# GDI3718 (Putative tonB-dependent receptor protein) in Gluconacetobacter diazotrophicus

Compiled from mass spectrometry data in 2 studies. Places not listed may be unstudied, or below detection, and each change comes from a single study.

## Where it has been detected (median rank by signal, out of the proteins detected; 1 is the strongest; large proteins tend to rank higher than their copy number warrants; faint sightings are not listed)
cultured cells — #97 of 690 (1 study)

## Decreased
2.5 mM CoCl2 vs untreated — Gluconacetobacter diazotrophicus PAL5 cells grown to exponential phase — 5.3× (n=3)
3.5 mM zinc chloride (12 h) vs untreated — Gluconacetobacter diazotrophicus PAL5 cell cultures — 8× (n=3)